CG5515-RA – CG5515, isoform A, Drosophila melanogaster [Q9VCB9]

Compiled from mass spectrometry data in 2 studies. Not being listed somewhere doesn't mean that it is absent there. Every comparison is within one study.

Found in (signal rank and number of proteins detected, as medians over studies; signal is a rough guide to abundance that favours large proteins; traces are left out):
• head	#3200 of 5300 (1 study)
• S2R+ cells	#2800 of 4200 (1 study)

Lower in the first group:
• Fl(2)d knockdown vs lacZ control knockdown [Drosophila S2R+ cells]: 1.8× (n=4)